**IMH1 – Golgin IMH1 in Saccharomyces cerevisiae [Q06704]**

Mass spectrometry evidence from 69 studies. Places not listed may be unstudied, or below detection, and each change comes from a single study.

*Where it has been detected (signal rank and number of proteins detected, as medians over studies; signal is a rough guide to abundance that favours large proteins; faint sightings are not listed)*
* colonies [rank 1000 of 2500 (1 study)]
* cultured cells [rank 1400 of 3400 (58 studies, middle half 1100 to 1600)]
* meiotic cells [rank 1600 of 2600 (1 study)]

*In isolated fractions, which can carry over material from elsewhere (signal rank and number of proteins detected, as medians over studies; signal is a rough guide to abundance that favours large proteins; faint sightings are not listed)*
* cultured cells, crude membranes [rank 240 of 3500 (1 study)]
* cultured cells, nucleus [rank 450 of 3400 (1 study)]
* cultured cells, carbonate-washed membranes [rank 760 of 2900 (1 study)]
* cultured cells, 78,000 g pellet [rank 750 of 2800 (1 study)]
* cultured cells, 24,000 g pellet [rank 900 of 3400 (1 study)]

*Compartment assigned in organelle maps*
* cytosol [yeast cells]
* nucleus (UniProt gives cytoplasm and Golgi) [yeast cells]

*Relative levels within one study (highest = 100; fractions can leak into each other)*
* fractions of cultured cells: crude membranes 100, ER membranes, Rtn1 immunoisolation 62, whole 59, carbonate-washed membranes 42
* fractions of cultured cells: 30 kDa filter retentate 100, 50 kDa filter retentate 66, 100 kDa filter retentate 42
* fractions of cultured cells: 24,000 g pellet 100, 78,000 g pellet 94, 12,000 g pellet 78, 6,000 g pellet 49, down to cytosol 18

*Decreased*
* 46 °C for 10 min vs 25 °C, in soluble fraction of Saccharomyces cerevisiae cultures: 2.8× (n=3)
* 46 °C for 30 min vs 25 °C, in soluble fraction of Saccharomyces cerevisiae cultures: 2.7× (n=3)
* 42 °C for 60 min vs 25 °C, wild type, in Saccharomyces cerevisiae cells: 4.6× (n=3)
* oleate vs glucose as carbon source, in whole cells of Saccharomyces cerevisiae strain BY4741: 1.6× (n=4)

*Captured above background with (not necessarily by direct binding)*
* eGFP-Atg8 pull-down vs untagged control, in anti-GFP pull-downs from rapamycin-treated Saccharomyces cerevisiae cells: 2.5× (n=4)

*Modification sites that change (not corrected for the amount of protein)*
* S29 phosphorylation (Q06704): nitrogen starvation vs exponential growth, wild type, in Saccharomyces cerevisiae wild-type cells grown in synthetic dextrose complete medium: 2.2× higher (n=6)
* S6 phosphorylation (Q06704): rapamycin for 1 h vs untreated, in npr1 deletion cells, in Saccharomyces cerevisiae cells grown in synthetic dextrose complete medium: 1.9× lower (n=3)
* S827 phosphorylation (Q06704): starvation vs exponential growth, in Saccharomyces cerevisiae BY4741 cells: 2.4× lower (n=2)
* S839 phosphorylation (Q06704): rim15 deletion vs wild type, both treated with rapamycin for 1 h, in Saccharomyces cerevisiae cells grown in synthetic dextrose complete medium: 5.4× lower (n=3)
* S854 phosphorylation (Q06704): 8 days of starvation vs exponential growth, both untreated, in Saccharomyces cerevisiae cells grown in SD medium: 6.7× higher (n=3)
* S854 phosphorylation (Q06704): starvation vs exponential growth, in Saccharomyces cerevisiae BY4741 cells: 5.2× higher (n=2)
* S856 phosphorylation (Q06704): nitrogen starvation vs exponential growth, wild type, in Saccharomyces cerevisiae wild-type cells grown in synthetic dextrose complete medium: 1.8× lower (n=6)
* T830 phosphorylation (Q06704): nitrogen starvation vs exponential growth, wild type, in Saccharomyces cerevisiae wild-type cells grown in synthetic dextrose complete medium: 1.9× lower (n=6)